Title: FHAD1 Forkhead-associated domain-containing protein 1 in Homo sapiens

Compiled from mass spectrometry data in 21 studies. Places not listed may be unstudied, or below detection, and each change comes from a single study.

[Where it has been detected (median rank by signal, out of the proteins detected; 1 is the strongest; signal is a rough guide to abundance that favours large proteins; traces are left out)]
- thyroid: no. 96 of 1900 (1 study)
- lymph node: no. 200 of 2000 (1 study)
- decidua: no. 610 of 1900 (1 study)
- nasal epithelium ALI culture: no. 1200 of 4300 (1 study)
- nasal epithelium ALI culture (Homo sapiens with Severe acute respiratory syndrome coronavirus 2): no. 1300 of 4300 (1 study)
- H1792 cells: no. 1100 of 2900 (1 study)
- MO3.13 cells: no. 1000 of 1700 (1 study)
- ovarian tumor: no. 2300 of 8900 (1 study)
- bronchoalveolar lavage fluid: no. 1800 of 4600 (1 study)
- bronchial epithelial cells: no. 1700 of 3700 (1 study)
- monocytes: no. 1700 of 2800 (1 study)
- SCC-25 cells: no. 1900 of 3300 (1 study)
- monocytes (Homo sapiens with Zika virus): no. 1800 of 2800 (1 study)
- skeletal muscle: no. 2800 of 5100 (1 study)
- AML cells: no. 3500 of 5700 (1 study)
- pancreatic neuroendocrine neoplasm: no. 3900 of 7000 (1 study)
- esophagus: no. 4200 of 6000 (1 study)
- 22Rv1 cells: no. 5000 of 7300 (1 study)

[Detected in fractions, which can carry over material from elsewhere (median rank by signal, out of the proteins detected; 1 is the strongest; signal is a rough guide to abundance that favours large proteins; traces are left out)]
- IMR-90 cells, soluble fraction: no. 1700 of 7100 (1 study)

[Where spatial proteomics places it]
- cytosol (UniProt gives cell projection and cilium): NCI-H1975 cells

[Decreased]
- human Calu-3 lung adenocarcinoma cells; ancestral SARS-CoV-2 (7 days) vs UV-inactivated ancestral virus: 1.3-fold (n=3)
- human Calu-3 lung adenocarcinoma cells; ancestral SARS-CoV-2 (7 days) vs not infected: 1.4-fold (n=3)
- human GSC456 glioblastoma stem cells; YRDC knockdown vs control knockdown, both in high threonine medium: 3.4-fold (n=4)

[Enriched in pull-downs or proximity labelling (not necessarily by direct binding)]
- anti-GFP BiCAP pull-downs from human HEK293T cells co-expressing V1 and V2 constructs; FAM134B BiCAP pull-down vs control vector pull-down: quantified only in FAM134B (n=3)
- anti-GFP BiCAP pull-downs from human HEK293T cells co-expressing V1 and V2 constructs; FAM134B BiCAP pull-down vs control vector pull-down, both with Torin 1: quantified only in FAM134B Torin (n=3)
- streptavidin pull-downs from human HEK293T (Flp-In T-REx 293) cells with tetracycline-induced expression of the biotin ligase BirA*, grown with biotin; PSMC2-BirA* pull-down vs BirA* alone: 7.8-fold (n=4)